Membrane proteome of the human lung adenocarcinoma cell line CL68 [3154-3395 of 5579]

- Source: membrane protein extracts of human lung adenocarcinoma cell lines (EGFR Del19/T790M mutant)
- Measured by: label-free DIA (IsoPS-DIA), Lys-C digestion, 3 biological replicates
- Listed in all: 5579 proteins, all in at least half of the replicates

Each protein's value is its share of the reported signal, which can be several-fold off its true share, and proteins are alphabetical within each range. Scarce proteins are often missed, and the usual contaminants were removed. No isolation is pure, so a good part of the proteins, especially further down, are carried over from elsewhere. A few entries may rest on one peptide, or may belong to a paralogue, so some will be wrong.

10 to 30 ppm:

| gene name | protein | annotated in |
| --- | --- | --- |
| ACAT2 | Acetyl-CoA acetyltransferase, cytosolic | cytoplasm and cytosol |
| ACSF2 | Medium-chain acyl-CoA ligase ACSF2, mitochondrial | mitochondrion |
| ADAM28 | Disintegrin and metalloproteinase domain-containing protein 28 | cell membrane and secreted |
| ADNP | Activity-dependent neuroprotector homeobox protein | nucleus and chromosome |
| ADRM1 | Proteasomal ubiquitin receptor ADRM1 | cytoplasm and nucleus |
| AHSA1 | Activator of 90 kDa heat shock protein ATPase homolog 1 | cytoplasm and cytosol |
| AKT1 | RAC-alpha serine/threonine-protein kinase | cytoplasm and nucleus |
| ANKFY1 | Rabankyrin-5 | cytoplasm and endosome membrane |
| ANO1 | Anoctamin-1 | apical cell membrane and presynapse |
| ANP32B | Acidic leucine-rich nuclear phosphoprotein 32 family member B | nucleus and cytoplasm |
| ANXA3 | Annexin A3 |  |
| AP3M1 | AP-3 complex subunit mu-1 | Golgi and cytoplasmic vesicle membrane |
| ARFGEF1 | Brefeldin A-inhibited guanine nucleotide-exchange protein 1 | cytoplasm and perinuclear region |
| ARHGAP5 | Rho GTPase-activating protein 5 | cytoplasm and cell membrane |
| ARHGEF40 | Rho guanine nucleotide exchange factor 40 | cytoplasm |
| ARL3 | ADP-ribosylation factor-like protein 3 | Golgi and cytoplasm |
| ARMC2 | Armadillo repeat-containing protein 2 |  |
| ATP5PF | ATP synthase peripheral stalk subunit F6, mitochondrial | mitochondrion |
| BANF1 | Barrier-to-autointegration factor | nucleus and chromosome |
| BCKDHB | 2-oxoisovalerate dehydrogenase subunit beta, mitochondrial | mitochondrion |
| BMP2K | BMP-2-inducible protein kinase | nucleus |
| BPIFA1 | BPI fold-containing family A member 1 | secreted |
| BTF3 | Transcription factor BTF3 | cytoplasm and nucleus |
| C1orf21 | Uncharacterized protein C1orf21 |  |
| CEBPZ | CCAAT/enhancer-binding protein zeta | nucleus |
| CERS5 | Ceramide synthase 5 | endoplasmic reticulum |
| CHD4 | Chromodomain-helicase-DNA-binding protein 4 | nucleus and cytoplasm |
| CHMP4A | Charged multivesicular body protein 4a | cytoplasmic vesicle membrane and late endosome membrane |
| CHP1 | Calcineurin B homologous protein 1 | nucleus and cytoplasm |
| CHTOP | Chromatin target of PRMT1 protein | nucleus and nucleolus |
| CLDN10 | Claudin-10 | cell junction and tight junction |
| CLPP | ATP-dependent Clp protease proteolytic subunit, mitochondrial | mitochondrion |
| COG1 | Conserved oligomeric Golgi complex subunit 1 | Golgi |
| COPS2 | COP9 signalosome complex subunit 2 | cytoplasm and nucleus |
| COQ5 | 2-methoxy-6-polyprenyl-1,4-benzoquinol methylase, mitochondrial | mitochondrion |
| CRABP2 | Cellular retinoic acid-binding protein 2 | cytoplasm and endoplasmic reticulum |
| CRELD1 | Protein disulfide isomerase CRELD1 | membrane |
| CSNK2A1 | Casein kinase II subunit alpha | nucleus |
| CTSH | Pro-cathepsin H | lysosome |
| CUL1 | Cullin-1 |  |
| DDX31 | ATP-dependent DNA helicase DDX31 | nucleus and nucleolus |
| DDX55 | ATP-dependent RNA helicase DDX55 | nucleus and nucleoplasm |
| DHRS13 | Dehydrogenase/reductase SDR family member 13 | secreted |
| DHRS4L2 | Dehydrogenase/reductase SDR family member 4-like 2 | secreted |
| DIMT1 | Dimethyladenosine transferase | nucleus and nucleoplasm |
| DLG5 | Disks large homolog 5 | cell junction and cell membrane |
| DNAJB14 | DnaJ homolog subfamily B member 14 | endoplasmic reticulum and nucleus |
| DNAJC6 | Auxilin | cytoplasmic vesicle and clathrin-coated vesicle |
| DNMBP | Dynamin-binding protein | cytoplasm and Golgi |
| EIF1AY/EIF1AX | Eukaryotic translation initiation factor 1A, Y-chromosomal | cytoplasm |
| EIF2B3 | Translation initiation factor eIF2B subunit gamma | cytoplasm and cytosol |
| EIF3G | Eukaryotic translation initiation factor 3 subunit G | cytoplasm and nucleus |
| EIF3J | Eukaryotic translation initiation factor 3 subunit J | cytoplasm |
| EIF3M | Eukaryotic translation initiation factor 3 subunit M | cytoplasm |
| EIF4E | Eukaryotic translation initiation factor 4E | cytoplasm and p-body |
| ELOVL1 | Very long chain fatty acid elongase 1 | endoplasmic reticulum |
| EPB41L1 | Band 4.1-like protein 1 | cytoplasm and cytoskeleton |
| EPB41L4A | Band 4.1-like protein 4A | cytoplasm and cytoskeleton |
| EPB41L4B | Band 4.1-like protein 4B | cytoplasm and cell junction |
| EPM2AIP1 | EPM2A-interacting protein 1 | endoplasmic reticulum |
| EPPK1 | Epiplakin | cytoplasm and cytoskeleton |
| EVI2B | Protein EVI2B | membrane |
| EXOC3 | Exocyst complex component 3 | cytoplasm and perinuclear region |
| EXOG | Nuclease EXOG, mitochondrial | mitochondrion |
| EXOSC3 | Exosome complex component RRP40 | cytoplasm and nucleus |
| FADS3 | Fatty acid desaturase 3 | endoplasmic reticulum |
| FAM120A | Constitutive coactivator of PPAR-gamma-like protein 1 | cytoplasm and cell membrane |
| FAM171A1 | Protein FAM171A1 | cell membrane |
| FAM20A | Pseudokinase FAM20A | secreted and Golgi |
| FAM91A1 | Protein FAM91A1 | Golgi and cytoplasmic vesicle |
| FAM98A | Protein FAM98A |  |
| FKBP3 | Peptidyl-prolyl cis-trans isomerase FKBP3 | nucleus |
| FOLR1 | Folate receptor alpha | cell membrane and apical cell membrane |
| GGA1 | ADP-ribosylation factor-binding protein GGA1 | Golgi and endosome membrane |
| GLRX5 | Glutaredoxin-related protein 5, mitochondrial | mitochondrion |
| GM2A | Ganglioside GM2 activator | lysosome |
| GMDS | GDP-mannose 4,6 dehydratase |  |
| GNL2 | Nucleolar GTP-binding protein 2 | nucleus and nucleolus |
| GOLGA2 | Golgin subfamily A member 2 | Golgi and endoplasmic reticulum |
| GOLT1A | Vesicle transport protein GOT1A | Golgi |
| GPD1L | Glycerol-3-phosphate dehydrogenase 1-like protein | cytoplasm |
| HBS1L | HBS1-like protein | cytoplasm |
| HERPUD2 | Homocysteine-responsive endoplasmic reticulum-resident ubiquitin-like domain member 2 protein | membrane |
| HNRNPH2 | Heterogeneous nuclear ribonucleoprotein H2 | nucleus and nucleoplasm |
| HRH1 | Histamine H1 receptor | cell membrane |
| HSPG2 | Basement membrane-specific heparan sulfate proteoglycan core protein | secreted and extracellular space |
| IKBKB | Inhibitor of nuclear factor kappa-B kinase subunit beta | cytoplasm and nucleus |
| INTS11 | Integrator complex subunit 11 | nucleus and cytoplasm |
| INTS3 | Integrator complex subunit 3 | nucleus and cytoplasm |
| ITPR2 | Inositol 1,4,5-trisphosphate-gated calcium channel ITPR2 | endoplasmic reticulum and cytoplasmic vesicle |
| ITPRIP | Inositol 1,4,5-trisphosphate receptor-interacting protein | cell membrane and nucleus |
| KIF1B | Kinesin-like protein KIF1B | cytoplasm and cytoskeleton |
| KIF2A | Kinesin-like protein KIF2A | cytoplasm and cytoskeleton |
| LIMK2 | LIM domain kinase 2 | cytoplasm and cytoskeleton |
| LIMS1/LIMS2 | LIM and senescent cell antigen-like-containing domain protein 1 | cell junction and focal adhesion |
| LIN7A | Protein lin-7 homolog A | cell membrane and basolateral cell membrane |
| LONP2 | Lon protease homolog 2, peroxisomal | peroxisome |
| LRRC47 | Leucine-rich repeat-containing protein 47 |  |
| LSM2 | U6 snRNA-associated Sm-like protein LSm2 | nucleus |
| LTA4H | Leukotriene A-4 hydrolase | cytoplasm |
| LYPD1 | Ly6/PLAUR domain-containing protein 1 | cell membrane |
| LYPLA2 | Acyl-protein thioesterase 2 | cytoplasm |
| LYSMD3 | LysM and putative peptidoglycan-binding domain-containing protein 3 | cell membrane and Golgi |
| MANBA | Beta-mannosidase | lysosome |
| MAP1A | Microtubule-associated protein 1A | cytoplasm and cytoskeleton |
| MAP2K1 | Dual specificity mitogen-activated protein kinase kinase 1 | cytoplasm and cytoskeleton |
| MAT2A | S-adenosylmethionine synthase isoform type-2 |  |
| MDN1 | Midasin | nucleus and nucleolus |
| MED16 | Mediator of RNA polymerase II transcription subunit 16 | nucleus |
| MED24 | Mediator of RNA polymerase II transcription subunit 24 | nucleus |
| METTL9 | Protein-L-histidine N-pros-methyltransferase | endoplasmic reticulum and mitochondrion |
| MPV17L | Mpv17-like protein | peroxisome |
| MROH1 | Maestro heat-like repeat-containing protein family member 1 | lysosome |
| MRPL19 | Large ribosomal subunit protein bL19m | mitochondrion |
| MRPL40 | Large ribosomal subunit protein mL40 | mitochondrion |
| MRPS11 | Small ribosomal subunit protein uS11m | mitochondrion |
| MRPS12 | Small ribosomal subunit protein uS12m | mitochondrion |
| MRPS21 | Small ribosomal subunit protein bS21m | mitochondrion |
| MRPS26 | Small ribosomal subunit protein mS26 | mitochondrion |
| MSH3 | DNA mismatch repair protein Msh3 |  |
| MTERF3 | Transcription termination factor 3, mitochondrial | mitochondrion |
| MTPAP | Poly(A) RNA polymerase, mitochondrial | cytoplasm and mitochondrion |
| MTX3 | Metaxin-3 | mitochondrion |
| MYH10 | Myosin-10 | cell projection and lamellipodium |
| MYH11 | Myosin-11 | melanosome |
| NCAPD2 | Condensin complex subunit 1 | nucleus and cytoplasm |
| NCBP1 | Nuclear cap-binding protein subunit 1 | nucleus and cytoplasm |
| NCOA4 | Nuclear receptor coactivator 4 | cytoplasmic vesicle and autophagosome |
| NDUFA5 | NADH dehydrogenase [ubiquinone] 1 alpha subcomplex subunit 5 | mitochondrion |
| NDUFS4 | NADH dehydrogenase [ubiquinone] iron-sulfur protein 4, mitochondrial | mitochondrion |
| NHLRC3 | NHL repeat-containing protein 3 | secreted |
| NKRF | NF-kappa-B-repressing factor | nucleus and nucleolus |
| NMT1 | Glycylpeptide N-tetradecanoyltransferase 1 | cytoplasm and cytosol |
| NT5C2 | Cytosolic purine 5'-nucleotidase | cytoplasm and cytosol |
| OS9 | Protein OS-9 | endoplasmic reticulum |
| OTUB1 | Ubiquitin thioesterase OTUB1 | cytoplasm |
| PAK6 | Serine/threonine-protein kinase PAK 6 | cytoplasm and nucleus |
| PALLD | Palladin | cytoplasm and cytoskeleton |
| PAPOLA | Poly(A) polymerase alpha | cytoplasm and nucleus |
| PCCB | Propionyl-CoA carboxylase beta chain, mitochondrial | mitochondrion |
| PCNX3 | Pecanex-like protein 3 | membrane |
| PEX10 | Peroxisome biogenesis factor 10 | peroxisome |
| PGAP4 | GPI-N-acetylgalactosamine transferase PGAP4 | Golgi |
| PHTF1 | Protein PHTF1 | endoplasmic reticulum and Golgi |
| PHTF2 | Protein PHTF2 | membrane |
| PICALM | Phosphatidylinositol-binding clathrin assembly protein | cell membrane and membrane |
| PIGBOS1 | Protein PIGBOS1 | mitochondrion |
| PLEKHF2 | Pleckstrin homology domain-containing family F member 2 | early endosome membrane and endoplasmic reticulum |
| PLK1 | Serine/threonine-protein kinase PLK1 | nucleus and chromosome |
| PLRG1 | Pleiotropic regulator 1 | nucleus |
| PLXNC1 | Plexin-C1 | membrane |
| PMVK | Phosphomevalonate kinase | cytoplasm and cytosol |
| PNN | Pinin | nucleus and cell junction |
| POLE | DNA polymerase epsilon catalytic subunit A | nucleus |
| POLE3 | DNA polymerase epsilon subunit 3 | nucleus |
| POLR1E | DNA-directed RNA polymerase I subunit RPA49 | nucleus and nucleolus |
| POLR2B | DNA-directed RNA polymerase II subunit RPB2 | nucleus |
| POLR2E | DNA-directed RNA polymerases I, II, and III subunit RPABC1 | nucleus and nucleolus |
| PORCN | Protein-serine O-palmitoleoyltransferase porcupine | endoplasmic reticulum |
| PPID | Peptidyl-prolyl cis-trans isomerase D | cytoplasm and nucleus |
| PPM1G | Protein phosphatase 1G | cytoplasm and membrane |
| PPM1L | Protein phosphatase 1L | membrane |
| PPP1R37 | Protein phosphatase 1 regulatory subunit 37 |  |
| PPP2R1B | Serine/threonine-protein phosphatase 2A 65 kDa regulatory subunit A beta isoform |  |
| PPT1 | Palmitoyl-protein thioesterase 1 | lysosome and secreted |
| PRKAB1 | 5'-AMP-activated protein kinase subunit beta-1 |  |
| PRPF3 | U4/U6 small nuclear ribonucleoprotein Prp3 | nucleus |
| PRPF31 | U4/U6 small nuclear ribonucleoprotein Prp31 | nucleus and cajal body |
| PRPF40B | Pre-mRNA-processing factor 40 homolog B | nucleus |
| PRPS1 | Ribose-phosphate pyrophosphokinase 1 |  |
| PSMB3 | Proteasome subunit beta type-3 | cytoplasm and nucleus |
| PSMB7 | Proteasome subunit beta type-7 | cytoplasm and nucleus |
| PTPN9 | Tyrosine-protein phosphatase non-receptor type 9 | cytoplasm |
| RAB15 | Ras-related protein Rab-15 | cell membrane |
| RAB39B | Ras-related protein Rab-39B | cell membrane and cytoplasmic vesicle membrane |
| RAP1GDS1 | Rap1 GTPase-GDP dissociation stimulator 1 | cytoplasm and cytosol |
| RBM43 | RNA-binding protein 43 |  |
| RCC1 | Regulator of chromosome condensation | nucleus and chromosome |
| RFTN1 | Raftlin | cell membrane and cytoplasm |
| RICTOR | Rapamycin-insensitive companion of mTOR | cell membrane and endoplasmic reticulum |
| RNF217 | E3 ubiquitin-protein ligase RNF217 | membrane and cytoplasm |
| RNF40 | E3 ubiquitin-protein ligase BRE1B | nucleus |
| RPP30 | Ribonuclease P protein subunit p30 | nucleus and nucleolus |
| RPS6KB2 | Ribosomal protein S6 kinase beta-2 | cytoplasm and nucleus |
| S100A4 | Protein S100-A4 | secreted and nucleus |
| SAE1 | SUMO-activating enzyme subunit 1 | nucleus |
| SCPEP1 | Retinoid-inducible serine carboxypeptidase | secreted |
| SEC13 | Protein SEC13 homolog | cytoplasmic vesicle and copii-coated vesicle membrane |
| SELENON | Selenoprotein N | endoplasmic reticulum |
| SF3B6 | Splicing factor 3B subunit 6 | nucleus |
| SFXN5 | Sideroflexin-5 | mitochondrion |
| SHC1 | SHC-transforming protein 1 | cytoplasm and cell junction |
| SLC1A3 | Excitatory amino acid transporter 1 | cell membrane |
| SLC25A42 | Mitochondrial coenzyme A transporter SLC25A42 | mitochondrion |
| SLC4A11 | Solute carrier family 4 member 11 | cell membrane and basolateral cell membrane |
| SLC66A2 | Solute carrier family 66 member 2 | membrane |
| SLC6A17 | Sodium-dependent neutral amino acid transporter SLC6A17 | cytoplasmic vesicle and secretory vesicle |
| SLFN13 | Schlafen family member 13 | cytoplasm |
| SLITRK6 | SLIT and NTRK-like protein 6 | cell membrane |
| SMARCA4 | SWI/SNF-related matrix-associated actin-dependent regulator of chromatin subfamily A member 4 | nucleus |
| SMIM11 | Small integral membrane protein 11 | membrane |
| SMIM29 | Small integral membrane protein 29 | membrane |
| SNU13 | NHP2-like protein 1 | nucleus and nucleolus |
| SORD | Sorbitol dehydrogenase | mitochondrion and cell projection |
| SPG21 | Maspardin | cytoplasm and cytosol |
| STK25 | Serine/threonine-protein kinase 25 | cytoplasm and Golgi |
| STMN1 | Stathmin | cytoplasm and cytoskeleton |
| SUMO3/SUMO2/SUMO4 | Small ubiquitin-related modifier 3 | cytoplasm and nucleus |
| SYMPK | Symplekin | cytoplasm and cytoskeleton |
| TBC1D20 | TBC1 domain family member 20 | membrane |
| TBCD | Tubulin-specific chaperone D | cell junction and tight junction |
| TCIRG1 | V-type proton ATPase 116 kDa subunit a 3 | membrane |
| TFPI | Tissue factor pathway inhibitor | secreted and microsome membrane |
| THNSL1 | Threonine synthase-like 1 |  |
| TIAL1 | Nucleolysin TIAR | nucleus and cytoplasm |
| TJP2 | Tight junction protein 2 | cell junction and adherens junction |
| TMCC1 | Transmembrane and coiled-coil domains protein 1 | endoplasmic reticulum |
| TMEM123 | Porimin | membrane |
| TMEM242 | Transmembrane protein 242 | mitochondrion |
| TMEM63C | Osmosensitive cation channel TMEM63C | endoplasmic reticulum and cell membrane |
| TNKS1BP1 | 182 kDa tankyrase-1-binding protein | nucleus and cytoplasm |
| TOR1B | Torsin-1B | endoplasmic reticulum and nucleus |
| TRIM32 | E3 ubiquitin-protein ligase TRIM32 | cytoplasm and mitochondrion |
| TRIM4 | E3 ubiquitin-protein ligase TRIM4 | cytoplasm |
| TRMT61A | tRNA (adenine(58)-N(1))-methyltransferase catalytic subunit TRMT61A | nucleus |
| TRPM4 | Transient receptor potential cation channel subfamily M member 4 | cell membrane and endoplasmic reticulum |
| TWF2 | Twinfilin-2 | cytoplasm and cytoskeleton |
| UBA3 | NEDD8-activating enzyme E1 catalytic subunit |  |
| UBA5 | Ubiquitin-like modifier-activating enzyme 5 | cytoplasm and nucleus |
| UBE2N/UBE2NL | Ubiquitin-conjugating enzyme E2 N | nucleus and cytoplasm |
| UBTF | Nucleolar transcription factor 1 | nucleus and nucleolus |
| UCHL1 | Ubiquitin carboxyl-terminal hydrolase isozyme L1 | cytoplasm and endoplasmic reticulum |
| UFD1 | Ubiquitin recognition factor in ER-associated degradation protein 1 | nucleus and cytoplasm |
| USP7 | Ubiquitin carboxyl-terminal hydrolase 7 | nucleus and cytoplasm |
| VAMP4 | Vesicle-associated membrane protein 4 | Golgi |
| VILL | Villin-like protein |  |
| WIPI2 | WD repeat domain phosphoinositide-interacting protein 2 | preautophagosomal structure membrane |
| XPNPEP1 | Xaa-Pro aminopeptidase 1 | cytoplasm and cytosol |
| YTHDF3 | YTH domain-containing family protein 3 | cytoplasm and cytosol |
| ZDHHC2 | Palmitoyltransferase ZDHHC2 | postsynaptic density and postsynaptic recycling endosome membrane |
| ZFYVE26 | Zinc finger FYVE domain-containing protein 26 | cytoplasm and cytoskeleton |
| ZNF638 | Zinc finger protein 638 | nucleus |